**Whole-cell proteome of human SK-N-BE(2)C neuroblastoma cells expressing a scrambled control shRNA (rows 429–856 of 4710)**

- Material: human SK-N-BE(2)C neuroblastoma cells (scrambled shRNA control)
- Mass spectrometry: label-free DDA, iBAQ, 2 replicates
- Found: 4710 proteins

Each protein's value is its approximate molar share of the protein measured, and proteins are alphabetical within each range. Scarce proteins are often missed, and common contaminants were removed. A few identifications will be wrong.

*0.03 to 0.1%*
ACAT2 (Acetyl-CoA acetyltransferase, cytosolic); ACTR2 (Actin-related protein 2); ADSS2 (Adenylosuccinate synthetase isozyme 2); AIMP1 (Aminoacyl tRNA synthase complex-interacting multifunctional protein 1); AKR1B1 (Aldo-keto reductase family 1 member B1); ALDH2 (Aldehyde dehydrogenase, mitochondrial); ASS1 (Argininosuccinate synthase); ATP5PD (ATP synthase peripheral stalk subunit d, mitochondrial); ATP6V1B2 (V-type proton ATPase subunit B, brain isoform); ATP6V1G1 (V-type proton ATPase subunit G 1); BCAT1 (Branched-chain-amino-acid aminotransferase, cytosolic); CLIC4 (Chloride intracellular channel protein 4); CNPY2 (Protein canopy homolog 2); COX17 (Cytochrome c oxidase copper chaperone); CYB5R3 (NADH-cytochrome b5 reductase 3); DLD (Dihydrolipoyl dehydrogenase, mitochondrial); EIF3I (Eukaryotic translation initiation factor 3 subunit I); EIF4A3 (Eukaryotic initiation factor 4A-III); ELAVL1 (ELAV-like protein 1); ENO2 (Gamma-enolase); EPRS1 (Bifunctional glutamate/proline--tRNA ligase); GARS1 (Glycine--tRNA ligase); GDI1 (Rab GDP dissociation inhibitor alpha).
GNB2 (Guanine nucleotide-binding protein G(I)/G(S)/G(T) subunit beta-2); H1-0 (Histone H1.0); HADHB (Trifunctional enzyme subunit beta, mitochondrial); HDAC2 (Histone deacetylase 2); HMGA1 (High mobility group protein HMG-I/HMG-Y); HMGCS1 (Hydroxymethylglutaryl-CoA synthase, cytoplasmic); IDH2 (Isocitrate dehydrogenase [NADP], mitochondrial); IGF2BP1 (Insulin-like growth factor 2 mRNA-binding protein 1); KHSRP (Far upstream element-binding protein 2); MAP1B (Microtubule-associated protein 1B); MYO1B (Unconventional myosin-Ib); PAFAH1B3 (Platelet-activating factor acetylhydrolase IB subunit alpha1); PFDN4 (Prefoldin subunit 4); PGRMC1 (Membrane-associated progesterone receptor component 1); PITPNB (Phosphatidylinositol transfer protein beta isoform); PRPF19 (Pre-mRNA-processing factor 19); PRPS1 (Ribose-phosphate pyrophosphokinase 1); PSMA1 (Proteasome subunit alpha type-1); PSMA6 (Proteasome subunit alpha type-6); PSMC6 (26S proteasome regulatory subunit 10B); PTMS (Parathymosin); RAB1B (Ras-related protein Rab-1B); RARS1 (Arginine--tRNA ligase, cytoplasmic).
RCC1 (Regulator of chromosome condensation); RCC2 (Protein RCC2); RTCB (RNA-splicing ligase RtcB homolog); SARNP (SAP domain-containing ribonucleoprotein); SEC13 (Protein SEC13 homolog); SEC22B (Vesicle-trafficking protein SEC22b); SLC3A2 (Amino acid transporter heavy chain SLC3A2); SND1 (Staphylococcal nuclease domain-containing protein 1); SNRNP70 (U1 small nuclear ribonucleoprotein 70 kDa); SNRPA1 (U2 small nuclear ribonucleoprotein A'); SNRPN/SNRPB (Small nuclear ribonucleoprotein-associated protein N); SSBP1 (Single-stranded DNA-binding protein, mitochondrial); SUMO1 (Small ubiquitin-related modifier 1); TARDBP (TAR DNA-binding protein 43); TFRC (Transferrin receptor protein 1); TMPO (Lamina-associated polypeptide 2, isoform alpha); TRIM28 (Transcription intermediary factor 1-beta); TRMT112 (Multifunctional methyltransferase subunit TRM112-like protein); U2AF1 (Splicing factor U2AF 35 kDa subunit); VAT1 (Synaptic vesicle membrane protein VAT-1 homolog).

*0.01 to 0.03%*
AARS1 (Alanine--tRNA ligase, cytoplasmic); ABCE1 (ATP-binding cassette sub-family E member 1); ACOT7 (Cytosolic acyl coenzyme A thioester hydrolase); ACP1 (Low molecular weight phosphotyrosine protein phosphatase); ACSL3 (Fatty acid CoA ligase Acsl3); ACTL6A (Actin-like protein 6A); ACTN4 (Alpha-actinin-4); ACTR1A (Alpha-centractin); ACTR3 (Actin-related protein 3); ADSL (Adenylosuccinate lyase); AHSA1 (Activator of 90 kDa heat shock protein ATPase homolog 1); AIFM1 (Apoptosis-inducing factor 1, mitochondrial); AIMP2 (Aminoacyl tRNA synthase complex-interacting multifunctional protein 2).
AK1 (Adenylate kinase isoenzyme 1); AKR1A1 (Aldo-keto reductase family 1 member A1); ALCAM (CD166 antigen); ALDH18A1 (Delta-1-pyrroline-5-carboxylate synthase); ALDH7A1 (Alpha-aminoadipic semialdehyde dehydrogenase); ALDOC (Fructose-bisphosphate aldolase C); ANXA6 (Annexin A6); APRT (Adenine phosphoribosyltransferase); ARF4 (ADP-ribosylation factor 4); ARPC4 (Actin-related protein 2/3 complex subunit 4); ATAD3A (ATPase family AAA domain-containing protein 3A); ATP1B1 (Sodium/potassium-transporting ATPase subunit beta-1); ATP1B3 (Sodium/potassium-transporting ATPase subunit beta-3).
ATP2A2 (Sarcoplasmic/endoplasmic reticulum calcium ATPase 2); ATP5F1C (ATP synthase F(1) complex subunit gamma, mitochondrial); ATP5F1D (ATP synthase F(1) complex subunit delta, mitochondrial); ATP5ME (ATP synthase F(0) complex subunit e, mitochondrial); ATP6V1A (V-type proton ATPase catalytic subunit A); ATP6V1E1 (V-type proton ATPase subunit E 1); ATXN10 (Ataxin-10); BASP1 (Brain acid soluble protein 1); BLVRA (Biliverdin reductase A); BRIX1 (Ribosome biogenesis protein BRX1 homolog); BTF3L4 (Transcription factor BTF3 homolog 4); BUB3 (Mitotic checkpoint protein BUB3); BUD31 (Protein BUD31 homolog).
CAD (Multifunctional protein CAD); CAND1 (Cullin-associated NEDD8-dissociated protein 1); CAP1 (Adenylyl cyclase-associated protein 1); CAPRIN1 (Caprin-1); CAPZA2 (F-actin-capping protein subunit alpha-2); CBR1 (Carbonyl reductase [NADPH] 1); CBS (Cystathionine beta-synthase); CCDC47 (PAT complex subunit CCDC47); CDC37 (Hsp90 co-chaperone Cdc37); CDC42 (Cell division control protein 42 homolog); CDKN2A (Cyclin-dependent kinase inhibitor 2A); CDKN2AIPNL (CDKN2AIP N-terminal-like protein); CDV3 (Protein CDV3 homolog).
CFL2 (Cofilin-2); CHCHD3 (MICOS complex subunit MIC19); CHGA (Chromogranin-A); CHLSN (Protein cholesin); CHORDC1 (Cysteine and histidine-rich domain-containing protein 1); CLNS1A (Methylosome subunit pICln); CLTA (Clathrin light chain A); CMPK1 (UMP-CMP kinase); CNBP (CCHC-type zinc finger nucleic acid binding protein); COA4 (Cytochrome c oxidase assembly factor 4 homolog, mitochondrial); COPS8 (COP9 signalosome complex subunit 8); COPZ1 (Coatomer subunit zeta-1); CORO1C (Coronin-1C).
COX6A1 (Cytochrome c oxidase subunit 6A1, mitochondrial); CPLX1 (Complexin-1); CPNE3 (Copine-3); CRMP1 (Dihydropyrimidinase-related protein 1); CSNK2A1/CSNK2A3 (Casein kinase II subunit alpha); CTPS1 (CTP synthase 1); CUTA (Protein CutA); CYB5A (Cytochrome b5); CYCS (Cytochrome c); CYGB (Cytoglobin); CYRIB (CYFIP-related Rac1 interactor B); DARS1 (Aspartate--tRNA ligase, cytoplasmic); DAZAP1 (DAZ-associated protein 1).
DBN1 (Drebrin); DBNL (Drebrin-like protein); DCTN2 (Dynactin subunit 2); DDC (Aromatic-L-amino-acid decarboxylase); DDOST (Dolichyl-diphosphooligosaccharide--protein glycosyltransferase 48 kDa subunit); DDX1 (ATP-dependent RNA helicase DDX1); DDX3X/DDX3Y (ATP-dependent RNA helicase DDX3X); DDX6 (Probable ATP-dependent RNA helicase DDX6); DECR1 (2,4-dienoyl-CoA reductase [(3E)-enoyl-CoA-producing], mitochondrial); DEK (Protein DEK); DHX15 (ATP-dependent RNA helicase DHX15); DKC1 (H/ACA ribonucleoprotein complex subunit DKC1); DNAJA1 (DnaJ homolog subfamily A member 1).
DPYSL5 (Dihydropyrimidinase-related protein 5); DTYMK (Thymidylate kinase); EBNA1BP2 (Probable rRNA-processing protein EBP2); EBP (3-beta-hydroxysteroid-Delta(8),Delta(7)-isomerase); ECI1 (Enoyl-CoA delta isomerase 1, mitochondrial); EDF1 (Endothelial differentiation-related factor 1); EFTUD2 (116 kDa U5 small nuclear ribonucleoprotein component); EIF1AX/EIF1AY (Eukaryotic translation initiation factor 1A, X-chromosomal); EIF2S2 (Eukaryotic translation initiation factor 2 subunit 2); EIF3A (Eukaryotic translation initiation factor 3 subunit A); EIF3B (Eukaryotic translation initiation factor 3 subunit B); EIF3C/EIF3CL (Eukaryotic translation initiation factor 3 subunit C); EIF3E (Eukaryotic translation initiation factor 3 subunit E).
EIF3K (Eukaryotic translation initiation factor 3 subunit K); EIF3L (Eukaryotic translation initiation factor 3 subunit L); ELAVL3 (ELAV-like protein 3); ELOB (Elongin-B); ENSA (Alpha-endosulfine); ERO1A (ERO1-like protein alpha); ETF1 (Eukaryotic peptide chain release factor subunit 1); EZR (Ezrin); FARSA (Phenylalanine--tRNA ligase alpha subunit); FARSB (Phenylalanine--tRNA ligase beta subunit); FDPS (Farnesyl pyrophosphate synthase); FH (Fumarate hydratase, mitochondrial); FIS1 (Mitochondrial fission 1 protein).
FKBP10 (Peptidyl-prolyl cis-trans isomerase FKBP10); FLNA (Filamin-A); FUBP3 (Far upstream element-binding protein 3); FXR1 (RNA-binding protein FXR1); GAP43 (Neuromodulin); GART (Trifunctional purine biosynthetic protein adenosine-3); GCSH (Glycine cleavage system H protein, mitochondrial); GET3 (ATPase GET3); GLRX3 (Glutaredoxin-3); GLRX5 (Glutaredoxin-related protein 5, mitochondrial); GLS (Glutaminase kidney isoform, mitochondrial); GLUD1/GLUD2 (Glutamate dehydrogenase 1, mitochondrial); GMFB (Glia maturation factor beta).
GMPS (GMP synthase [glutamine-hydrolyzing]); GNAI3 (Guanine nucleotide-binding protein G(i) subunit alpha-3); GNAO1 (Guanine nucleotide-binding protein G(o) subunit alpha); GNAS (Guanine nucleotide-binding protein G(s) subunit alpha isoforms short); GNPDA1 (Glucosamine-6-phosphate deaminase 1); GOT1 (Aspartate aminotransferase, cytoplasmic); GPS1 (COP9 signalosome complex subunit 1); GSPT1 (Eukaryotic peptide chain release factor GTP-binding subunit ERF3A); GSTM3 (Glutathione S-transferase Mu 3); GSTT2B/GSTT2 (Glutathione S-transferase theta-2B); GTF2I (General transcription factor II-I); H1-3 (Histone H1.3); H2AC21 (Histone H2A type 2-B).
H2AC7 (Histone H2A type 1-D); HADH (Hydroxyacyl-coenzyme A dehydrogenase, mitochondrial); HARS1 (Histidine--tRNA ligase, cytoplasmic); HK1 (Hexokinase-1); HMGN2 (Non-histone chromosomal protein HMG-17); HNRNPR (Heterogeneous nuclear ribonucleoprotein R); HNRNPUL2 (Heterogeneous nuclear ribonucleoprotein U-like protein 2); HPRT1 (Hypoxanthine-guanine phosphoribosyltransferase); HSBP1 (Heat shock factor-binding protein 1); HSD17B12 (Very-long-chain 3-oxoacyl-CoA reductase); HSPH1 (Heat shock protein 105 kDa); HYOU1 (Hypoxia up-regulated protein 1); IARS1 (Isoleucine--tRNA ligase, cytoplasmic).
IDH1 (Isocitrate dehydrogenase [NADP] cytoplasmic); IDH3A (Isocitrate dehydrogenase [NAD] subunit alpha, mitochondrial); IMPDH1 (Inosine-5'-monophosphate dehydrogenase 1); INA (Alpha-internexin); JPT2 (Jupiter microtubule associated homolog 2); KARS1 (Lysine--tRNA ligase); KGD4 (Alpha-ketoglutarate dehydrogenase component 4); KHDRBS1 (KH domain-containing, RNA-binding, signal transduction-associated protein 1); L1CAM (Neural cell adhesion molecule L1); LAMTOR1 (Ragulator complex protein LAMTOR1); LAMTOR5 (Ragulator complex protein LAMTOR5); LANCL1 (Glutathione S-transferase LANCL1); LAP3 (Cytosol aminopeptidase).
LARS1 (Leucine--tRNA ligase, cytoplasmic); LLPH (Protein LLP homolog); LONP1 (Lon protease homolog, mitochondrial); LSM8 (U6 snRNA-associated Sm-like protein LSm8); LUC7L2 (Putative RNA-binding protein Luc7-like 2); LUC7L3 (Luc7-like protein 3); LYN (Tyrosine-protein kinase Lyn); LYPLA1 (Acyl-protein thioesterase 1); MANF (Mesencephalic astrocyte-derived neurotrophic factor); MAP1LC3B/MAP1LC3B2 (Microtubule-associated protein 1 light chain 3 beta); MARCKS (Myristoylated alanine-rich C-kinase substrate); MARS1 (Methionine--tRNA ligase, cytoplasmic); MAT2A (S-adenosylmethionine synthase isoform type-2).
MCM2 (DNA replication licensing factor MCM2); MCM3 (DNA replication licensing factor MCM3); MCM4 (DNA replication licensing factor MCM4); MCM5 (DNA replication licensing factor MCM5); MCM7 (DNA replication licensing factor MCM7); METAP2 (Methionine aminopeptidase 2); MIX23 (Protein MIX23); MPST (3-mercaptopyruvate sulfurtransferase); MRFAP1 (MORF4 family-associated protein 1); MRTO4 (mRNA turnover protein 4 homolog); MTCH2 (Mitochondrial carrier homolog 2); MYDGF (Myeloid-derived growth factor); MYH9 (Myosin-9).
NAA10 (N-alpha-acetyltransferase 10); NANS (N-acetylneuraminate-9-phosphate synthase); NAP1L4 (Nucleosome assembly protein 1-like 4); NAPA (Alpha-soluble NSF attachment protein); NARS1 (Asparagine--tRNA ligase, cytoplasmic); NCAM1 (Neural cell adhesion molecule 1); NDUFA12 (NADH dehydrogenase [ubiquinone] 1 alpha subcomplex subunit 12); NDUFA13 (NADH dehydrogenase [ubiquinone] 1 alpha subcomplex subunit 13); NDUFA2 (NADH dehydrogenase [ubiquinone] 1 alpha subcomplex subunit 2); NDUFA6 (NADH dehydrogenase [ubiquinone] 1 alpha subcomplex subunit 6); NDUFA8 (NADH dehydrogenase [ubiquinone] 1 alpha subcomplex subunit 8); NDUFAB1 (Acyl carrier protein, mitochondrial); NDUFAF2 (NADH dehydrogenase [ubiquinone] 1 alpha subcomplex assembly factor 2).
NDUFB1 (NADH dehydrogenase [ubiquinone] 1 beta subcomplex subunit 1); NDUFB10 (NADH dehydrogenase [ubiquinone] 1 beta subcomplex subunit 10); NDUFB4 (NADH dehydrogenase [ubiquinone] 1 beta subcomplex subunit 4); NDUFS5 (NADH dehydrogenase [ubiquinone] iron-sulfur protein 5); NEFL (Neurofilament light polypeptide); NEFM (Neurofilament medium polypeptide); NFYA (Nuclear transcription factor Y subunit alpha); NHP2 (H/ACA ribonucleoprotein complex subunit 2); NIP7 (60S ribosome subunit biogenesis protein NIP7 homolog); NOP56 (Nucleolar protein 56); NPM3 (Nucleoplasmin-3); NUDC (Nuclear migration protein nudC); NUDT21 (Cleavage and polyadenylation specificity factor subunit 5).
NUDT5 (ADP-sugar pyrophosphatase); NUP62 (Nuclear pore glycoprotein p62); OAT (Ornithine aminotransferase, mitochondrial); OTUB1 (Ubiquitin thioesterase OTUB1); PABPC4 (Polyadenylate-binding protein 4); PABPN1 (Polyadenylate-binding protein 2); PAK2 (Serine/threonine-protein kinase PAK 2); PDAP1 (28 kDa heat- and acid-stable phosphoprotein); PDHB (Pyruvate dehydrogenase E1 component subunit beta, mitochondrial); PFDN1 (Prefoldin subunit 1); PFDN5 (Prefoldin subunit 5); PFKM (ATP-dependent 6-phosphofructokinase, muscle type); PFN2 (Profilin-2).
PHPT1 (14 kDa phosphohistidine phosphatase); PIN1 (Peptidyl-prolyl cis-trans isomerase NIMA-interacting 1); PLD3 (5'-3' exonuclease PLD3); POLR2H (DNA-directed RNA polymerases I, II, and III subunit RPABC3); PPAT (Amidophosphoribosyltransferase); PPIF (Peptidyl-prolyl cis-trans isomerase F, mitochondrial); PPIL1 (Peptidyl-prolyl cis-trans isomerase-like 1); PPM1G (Protein phosphatase 1G); PPP1R14B (Protein phosphatase 1 regulatory subunit 14B); PPT1 (Palmitoyl-protein thioesterase 1); PRDX5 (Peroxiredoxin-5, mitochondrial); PRKDC (DNA-dependent protein kinase catalytic subunit); PSAP (Prosaposin).
PSIP1 (PC4 and SFRS1-interacting protein); PSMA2 (Proteasome subunit alpha type-2); PSMA3 (Proteasome subunit alpha type-3); PSMA4 (Proteasome subunit alpha type-4); PSMB2 (Proteasome subunit beta type-2); PSMB3 (Proteasome subunit beta type-3); PSMB4 (Proteasome subunit beta type-4); PSMB5 (Proteasome subunit beta type-5); PSMB6 (Proteasome subunit beta type-6); PSMC1 (26S proteasome regulatory subunit 4); PSMC2 (26S proteasome regulatory subunit 7); PSMC3 (26S proteasome regulatory subunit 6A); PSMC4 (26S proteasome regulatory subunit 6B).
PSMC5 (26S proteasome regulatory subunit 8); PSMD11 (26S proteasome non-ATPase regulatory subunit 11); PSMD13 (26S proteasome non-ATPase regulatory subunit 13); PSMD2 (26S proteasome non-ATPase regulatory subunit 2); PSMD3 (26S proteasome non-ATPase regulatory subunit 3); PSMD4 (26S proteasome non-ATPase regulatory subunit 4); PSMD6 (26S proteasome non-ATPase regulatory subunit 6); PSMD7 (26S proteasome non-ATPase regulatory subunit 7); PSPC1 (Paraspeckle component 1); PYCR1 (Pyrroline-5-carboxylate reductase 1, mitochondrial); RAB11B/RAB11A (Ras-related protein Rab-11B); RAB14 (Ras-related protein Rab-14); RAB2A (Ras-related protein Rab-2A).
RAB5C (Ras-related protein Rab-5C); RAD23B (UV excision repair protein RAD23 homolog B); RAE1 (mRNA export factor RAE1); RALY (RNA-binding protein Raly); RANGAP1 (Ran GTPase-activating protein 1); RAP1B/RAP1BL (Ras-related protein Rap-1b); RBM14 (RNA-binding protein 14); RBM4 (RNA-binding protein 4); RBM8A (RNA-binding protein 8A); RBX1 (E3 ubiquitin-protein ligase RBX1); RNPS1 (RNA-binding protein with serine-rich domain 1); RO60 (RNA-binding protein RO60); RPA3 (Replication protein A 14 kDa subunit).
RPF2 (Ribosome production factor 2 homolog); RPL35A (Large ribosomal subunit protein eL33); RPL36A/RPL36AL (Large ribosomal subunit protein eL42); RPN2 (Dolichyl-diphosphooligosaccharide--protein glycosyltransferase subunit 2); RPRD1B (Regulation of nuclear pre-mRNA domain-containing protein 1B); RSL1D1 (Ribosomal L1 domain-containing protein 1); RTRAF (RNA transcription, translation and transport factor protein); SAE1 (SUMO-activating enzyme subunit 1); SAFB (Scaffold attachment factor B1); SAR1A (Small COPII coat GTPase SAR1A); SCAMP1 (Secretory carrier-associated membrane protein 1); SCRN1 (Secernin-1); SEPHS1 (Selenide, water dikinase 1).
SEPTIN11 (Septin-11); SEPTIN6 (Septin-6); SEPTIN9 (Septin-9); SERPINH1 (Serpin H1); SF1 (Splicing factor 1); SF3A3 (Splicing factor 3A subunit 3); SF3B1 (Splicing factor 3B subunit 1); SF3B2 (Splicing factor 3B subunit 2); SF3B3 (Splicing factor 3B subunit 3); SF3B5 (Splicing factor 3B subunit 5); SF3B6 (Splicing factor 3B subunit 6); SFXN1 (Sideroflexin-1); SGTA (Small glutamine-rich tetratricopeptide repeat-containing protein alpha).
SH3BGRL3 (SH3 domain-binding glutamic acid-rich-like protein 3); SKIC8 (Superkiller complex protein 8); SKP1 (S-phase kinase-associated protein 1); SLC25A13 (Electrogenic aspartate/glutamate antiporter SLC25A13, mitochondrial); SNRNP40 (U5 small nuclear ribonucleoprotein 40 kDa protein); SNRPB2 (U2 small nuclear ribonucleoprotein B''); SORD (Sorbitol dehydrogenase); SRI (Sorcin); SRPRB (Signal recognition particle receptor subunit beta); SRSF10 (Serine/arginine-rich splicing factor 10); SRSF6 (Serine/arginine-rich splicing factor 6); SSR3 (Translocon-associated protein subunit gamma); SSRP1 (FACT complex subunit SSRP1).
STOML2 (Stomatin-like protein 2, mitochondrial); SUPT16H (FACT complex subunit SPT16); TALDO1 (Transaldolase); TARS1 (Threonine--tRNA ligase 1, cytoplasmic); TCEA1 (Transcription elongation factor A protein 1); TIMM8A (Mitochondrial import inner membrane translocase subunit Tim8 A); TIMM9 (Mitochondrial import inner membrane translocase subunit Tim9); TMED10 (Transmembrane emp24 domain-containing protein 10); TMEM33 (Transmembrane protein 33); TMX1 (Thioredoxin-related transmembrane protein 1); TNPO1 (Transportin-1); TOMM70 (Mitochondrial import receptor subunit TOM70); TOP1 (DNA topoisomerase 1).
TPD52 (Tumor protein D52); TPD52L2 (Tumor protein D54); TRA2B (Transformer-2 protein homolog beta); TTLL12 (Tubulin--tyrosine ligase-like protein 12); TUBB6 (Tubulin beta-6 chain); TXNDC17 (Thioredoxin domain-containing protein 17); TXNDC5 (Thioredoxin domain-containing protein 5); TXNL1 (Thioredoxin-like protein 1); U2AF2 (Splicing factor U2AF 65 kDa subunit); UBA2 (SUMO-activating enzyme subunit 2); UBAP2L (Ubiquitin-associated protein 2-like); UBE2M (NEDD8-conjugating enzyme Ubc12); UCHL5 (Ubiquitin carboxyl-terminal hydrolase isozyme L5).
UQCRC1 (Cytochrome b-c1 complex subunit 1, mitochondrial); UQCRC2 (Cytochrome b-c1 complex subunit 2, mitochondrial); UQCRH (Cytochrome b-c1 complex subunit 6, mitochondrial); VAMP3 (Vesicle-associated membrane protein 3); VARS1 (Valine--tRNA ligase); VPS29 (Vacuolar protein sorting-associated protein 29); WARS1 (Tryptophan--tRNA ligase, cytoplasmic); WDR12 (Ribosome biogenesis protein WDR12); WDR77 (Methylosome protein WDR77); YARS1 (Tyrosine--tRNA ligase, cytoplasmic); YWHAH (14-3-3 protein eta).